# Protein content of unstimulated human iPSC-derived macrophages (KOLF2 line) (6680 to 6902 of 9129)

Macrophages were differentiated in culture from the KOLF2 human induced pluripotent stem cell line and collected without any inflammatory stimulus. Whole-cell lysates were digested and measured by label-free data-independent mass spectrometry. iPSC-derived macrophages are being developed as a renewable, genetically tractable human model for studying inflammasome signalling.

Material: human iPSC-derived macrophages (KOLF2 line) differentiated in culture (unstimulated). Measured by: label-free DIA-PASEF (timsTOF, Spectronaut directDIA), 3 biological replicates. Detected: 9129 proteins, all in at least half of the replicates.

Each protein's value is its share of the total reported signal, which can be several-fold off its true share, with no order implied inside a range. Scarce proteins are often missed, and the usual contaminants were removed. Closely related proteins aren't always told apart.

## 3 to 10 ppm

| gene | description |
| --- | --- |
| ABCC12 | ATP-binding cassette sub-family C member 12 |
| ABHD17A | Alpha/beta hydrolase domain-containing protein 17A |
| ABL1 | Tyrosine-protein kinase ABL1 |
| ACACB | Acetyl-CoA carboxylase 2 |
| ACTR6 | Actin-related protein 6 |
| AGPAT3 | 1-acyl-sn-glycerol-3-phosphate acyltransferase gamma |
| AKAP17A | A-kinase anchor protein 17A |
| ALKBH4 | Alpha-ketoglutarate-dependent dioxygenase alkB homolog 4 |
| ANKRD27 | Ankyrin repeat domain-containing protein 27 |
| ANKRD40 | Ankyrin repeat domain-containing protein 40 |
| ANO10 | Anoctamin-10 |
| AP3S2 | AP-3 complex subunit sigma-2 |
| ARL5A | ADP-ribosylation factor-like protein 5A |
| ARLN | Sarcoplasmic/endoplasmic reticulum calcium ATPase regulator ARLN |
| ATP9B | Probable phospholipid-transporting ATPase IIB |
| ATPAF2 | ATP synthase mitochondrial F1 complex assembly factor 2 |
| ATRN | Attractin |
| ATXN3 | Ataxin-3 |
| BLTP1 | Bridge-like lipid transfer protein family member 1 |
| BRD7 | Bromodomain-containing protein 7 |
| BRD8 | Bromodomain-containing protein 8 |
| C2CD2 | C2 domain-containing protein 2 |
| C9orf72 | Guanine nucleotide exchange factor C9orf72 |
| C9orf78 | Splicing factor C9orf78 |
| CACNA2D1 | Voltage-dependent calcium channel subunit alpha-2/delta-1 |
| CAMK1D | Calcium/calmodulin-dependent protein kinase type 1D |
| CAND2 | Cullin-associated NEDD8-dissociated protein 2 |
| CARD14 | Caspase recruitment domain-containing protein 14 |
| CASP5 | Caspase-5 |
| CASP9 | Caspase-9 |
| CBX4 | E3 SUMO-protein ligase CBX4 |
| CCDC80 | Coiled-coil domain-containing protein 80 |
| CCDC86 | Coiled-coil domain-containing protein 86 |
| CCN2 | CCN family member 2 |
| CDK18 | Cyclin-dependent kinase 18 |
| CENPQ | Centromere protein Q |
| CEP120 | Centrosomal protein of 120 kDa |
| CEP135 | Centrosomal protein of 135 kDa |
| CERCAM | Inactive glycosyltransferase 25 family member 3 |
| CERS4 | Ceramide synthase 4 |
| CLEC4A | C-type lectin domain family 4 member A |
| CLK2 | Dual specificity protein kinase CLK2 |
| CMC4 | Cx9C motif-containing protein 4 |
| CORO2B | Coronin-2B |
| CRABP2 | Cellular retinoic acid-binding protein 2 |
| CRCP | DNA-directed RNA polymerase III subunit RPC9 |
| CRIP2 | Cysteine-rich protein 2 |
| CUEDC1 | CUE domain-containing protein 1 |
| D2HGDH | D-2-hydroxyglutarate dehydrogenase, mitochondrial |
| DDX60L | Probable ATP-dependent RNA helicase DDX60-like |
| DGKD | Diacylglycerol kinase delta |
| DHX58 | ATP-dependent RNA helicase DHX58 |
| DIRAS1 | GTP-binding protein Di-Ras1 |
| DNAAF10 | Dynein axonemal assembly factor 10 |
| DOCK9 | Dedicator of cytokinesis protein 9 |
| DOHH | Deoxyhypusine hydroxylase |
| E2F4 | Transcription factor E2F4 |
| ECD | Protein ecdysoneless homolog |
| ENTPD6 | Ectonucleoside triphosphate diphosphohydrolase 6 |
| ENTPD7 | Ectonucleoside triphosphate diphosphohydrolase 7 |
| EOLA1/EOLA2 | Protein EOLA1 |
| EPPK1 | Epiplakin |
| FAM234A | Protein FAM234A |
| FAM76A | Protein FAM76A |
| FANCD2 | Fanconi anemia group D2 protein |
| FUT4 | Alpha-(1,3)-fucosyltransferase 4 |
| FZD2 | Frizzled-2 |
| GAL3ST4 | Galactose-3-O-sulfotransferase 4 |
| GALNT12 | Polypeptide N-acetylgalactosaminyltransferase 12 |
| GAS6 | Growth arrest-specific protein 6 |
| GBA2 | Non-lysosomal glucosylceramidase |
| GCH1 | GTP cyclohydrolase 1 |
| GJA1 | Gap junction alpha-1 protein |
| GLRX2 | Glutaredoxin-2, mitochondrial |
| GPATCH1 | G patch domain-containing protein 1 |
| GSTM4 | Glutathione S-transferase Mu 4 |
| GTF2A2 | Transcription initiation factor IIA subunit 2 |
| GTPBP2 | GTP-binding protein 2 |
| HDAC10 | Polyamine deacetylase HDAC10 |
| HEMK1 | MTRF1L release factor glutamine methyltransferase |
| HIVEP2 | Transcription factor HIVEP2 |
| HMGCR | 3-hydroxy-3-methylglutaryl-coenzyme A reductase |
| HSPB8 | Heat shock protein beta-8 |
| HTRA1 | Serine protease HTRA1 |
| IGFLR1 | IGF-like family receptor 1 |
| ILRUN | Protein ILRUN |
| INS | Insulin |
| IP6K1 | Inositol hexakisphosphate kinase 1 |
| ITPRIPL2 | Inositol 1,4,5-trisphosphate receptor-interacting protein-like 2 |
| JMY | Junction-mediating and -regulatory protein |
| KANK2 | KN motif and ankyrin repeat domain-containing protein 2 |
| KAT5 | Histone acetyltransferase KAT5 |
| KAT6A | Histone acetyltransferase KAT6A |
| KCTD20 | BTB/POZ domain-containing protein KCTD20 |
| KCTD5 | BTB/POZ domain-containing protein KCTD5 |
| KLHL26 | Kelch-like protein 26 |
| LRRK1 | Leucine-rich repeat serine/threonine-protein kinase 1 |
| MANEA | Glycoprotein endo-alpha-1,2-mannosidase |
| MBNL2 | Muscleblind-like protein 2 |
| MILR1 | Allergin-1 |
| MKLN1 | Muskelin |
| MLX | Max-like protein X |
| MMP1 | Interstitial collagenase |
| MNAT1 | CDK-activating kinase assembly factor MAT1 |
| MOXD1 | DBH-like monooxygenase protein 1 |
| MRM1 | rRNA methyltransferase 1, mitochondrial |
| MSRB2 | Methionine-R-sulfoxide reductase B2, mitochondrial |
| MYO7A | Unconventional myosin-VIIa |
| NAA35 | N-alpha-acetyltransferase 35, NatC auxiliary subunit |
| NCAPG2 | Condensin-2 complex subunit G2 |
| NDUFV3 | NADH dehydrogenase [ubiquinone] flavoprotein 3, mitochondrial |
| NEDD1 | Protein NEDD1 |
| NKIRAS1 | NF-kappa-B inhibitor-interacting Ras-like protein 1 |
| NKRF | NF-kappa-B-repressing factor |
| NOL11 | Nucleolar protein 11 |
| NPM2 | Nucleoplasmin-2 |
| NR2C1 | Nuclear receptor subfamily 2 group C member 1 |
| NUDT4 | Diphosphoinositol polyphosphate phosphohydrolase 2 |
| NUSAP1 | Nucleolar and spindle-associated protein 1 |
| OBSCN | Obscurin |
| ORC3 | Origin recognition complex subunit 3 |
| OSBPL5 | Oxysterol-binding protein-related protein 5 |
| OTUD7B | OTU domain-containing protein 7B |
| PACSIN3 | Protein kinase C and casein kinase substrate in neurons protein 3 |
| PAIP1 | Polyadenylate-binding protein-interacting protein 1 |
| PALS1 | Protein PALS1 |
| PAPOLG | Poly(A) polymerase gamma |
| PCDHB12 | Protocadherin beta-12 |
| PCNT | Pericentrin |
| PHACTR4 | Phosphatase and actin regulator 4 |
| PIAS1 | E3 SUMO-protein ligase PIAS1 |
| PIK3CA | Phosphatidylinositol 4,5-bisphosphate 3-kinase catalytic subunit alpha isoform |
| PIPOX | Peroxisomal sarcosine oxidase |
| PLAT | Tissue-type plasminogen activator |
| PLAU | Urokinase-type plasminogen activator |
| PLCL1 | Inactive phospholipase C-like protein 1 |
| PLEKHD1 | Pleckstrin homology domain-containing family D member 1 |
| PLEKHG2 | Pleckstrin homology domain-containing family G member 2 |
| PNISR | Arginine/serine-rich protein PNISR |
| POMT1 | Protein O-mannosyl-transferase 1 |
| POP5 | Ribonuclease P/MRP protein subunit POP5 |
| PPP4R3B | Serine/threonine-protein phosphatase 4 regulatory subunit 3B |
| PPP6R2 | Serine/threonine-protein phosphatase 6 regulatory subunit 2 |
| PRR5 | Proline-rich protein 5 |
| PRUNE2 | Protein prune homolog 2 |
| PTPRK | Receptor-type tyrosine-protein phosphatase kappa |
| PUS3 | tRNA pseudouridine(38/39) synthase |
| PUS7L | Pseudouridylate synthase PUS7L |
| RAF1 | RAF proto-oncogene serine/threonine-protein kinase |
| RAPGEF1 | Rap guanine nucleotide exchange factor 1 |
| RASAL1 | RasGAP-activating-like protein 1 |
| RBBP6 | E3 ubiquitin-protein ligase RBBP6 |
| RBM34 | RNA-binding protein 34 |
| RBMX2 | RNA-binding motif protein, X-linked 2 |
| RGCC | Regulator of cell cycle RGCC |
| RNASE2 | Non-secretory ribonuclease |
| RNF141 | RING finger protein 141 |
| RNF220 | E3 ubiquitin-protein ligase RNF220 |
| RRP36 | Ribosomal RNA processing protein 36 homolog |
| RWDD4 | RWD domain-containing protein 4 |
| SACS | Sacsin |
| SAT2 | Thialysine N-epsilon-acetyltransferase |
| SCAF1 | Splicing factor, arginine/serine-rich 19 |
| SELENON | Selenoprotein N |
| SEMA4B | Semaphorin-4B |
| SEMA4C | Semaphorin-4C |
| SEMA7A | Semaphorin-7A |
| SENP2 | Sentrin-specific protease 2 |
| SETD1A | Histone-lysine N-methyltransferase SETD1A |
| SETDB1 | Histone-lysine N-methyltransferase SETDB1 |
| SGK3 | Serine/threonine-protein kinase Sgk3 |
| SH3BP5L | SH3 domain-binding protein 5-like |
| SH3RF2 | E3 ubiquitin-protein ligase SH3RF2 |
| SHARPIN | Sharpin |
| SLC39A7 | Zinc transporter SLC39A7 |
| SMAD3 | Mothers against decapentaplegic homolog 3 |
| STRIP2 | Striatin-interacting protein 2 |
| SULT1B1 | Sulfotransferase 1B1 |
| SULT1C2 | Sulfotransferase 1C2 |
| SYNE3 | Nesprin-3 |
| TAPBPL | Tapasin-related protein |
| TBC1D10C | Carabin |
| TBC1D20 | TBC1 domain family member 20 |
| TICAM2 | TIR domain-containing adapter molecule 2 |
| TK1 | Thymidine kinase, cytosolic |
| TLE4 | Transducin-like enhancer protein 4 |
| TLR3 | Toll-like receptor 3 |
| TMEM128 | Transmembrane protein 128 |
| TMEM143 | Transmembrane protein 143 |
| TMEM59 | Transmembrane protein 59 |
| TRAF7 | E3 ubiquitin-protein ligase TRAF7 |
| TRIM22 | E3 ubiquitin-protein ligase TRIM22 |
| TRIT1 | tRNA dimethylallyltransferase |
| TRMT2B | tRNA (uracil-5-)-methyltransferase homolog B |
| TRPM7 | Transient receptor potential cation channel subfamily M member 7 |
| TRPS1 | Zinc finger transcription factor Trps1 |
| TSPAN7 | Tetraspanin-7 |
| TUBGCP6 | Gamma-tubulin complex component 6 |
| TUT7 | Terminal uridylyltransferase 7 |
| TXNDC16 | Thioredoxin domain-containing protein 16 |
| TYW1 | S-adenosyl-L-methionine-dependent tRNA 4-demethylwyosine synthase TYW1 |
| UBE2S | Ubiquitin-conjugating enzyme E2 S |
| UBIAD1 | UbiA prenyltransferase domain-containing protein 1 |
| UHRF2 | E3 ubiquitin-protein ligase UHRF2 |
| ULK1 | Serine/threonine-protein kinase ULK1 |
| URGCP | Up-regulator of cell proliferation |
| UTY | Histone demethylase UTY |
| VPS54 | Vacuolar protein sorting-associated protein 54 |
| WDCP | WD repeat and coiled-coil-containing protein |
| WDTC1 | WD and tetratricopeptide repeats protein 1 |
| WWC2 | Protein WWC2 |
| YRDC | Threonylcarbamoyl-AMP synthase |
| ZC3H13 | Zinc finger CCCH domain-containing protein 13 |
| ZC3HAV1L | Zinc finger CCCH-type antiviral protein 1-like |
| ZCCHC3 | Zinc finger CCHC domain-containing protein 3 |
| ZDHHC12 | Palmitoyltransferase ZDHHC12 |
| ZDHHC20 | Palmitoyltransferase ZDHHC20 |
| ZMAT2 | Zinc finger matrin-type protein 2 |
| ZNF22 | Zinc finger protein 22 |
| ZNF787 | Zinc finger protein 787 |
| ZNG1B | Zinc-regulated GTPase metalloprotein activator 1B |
| ZNHIT3 | Zinc finger HIT domain-containing protein 3 |
| ZYG11B | Protein zyg-11 homolog B |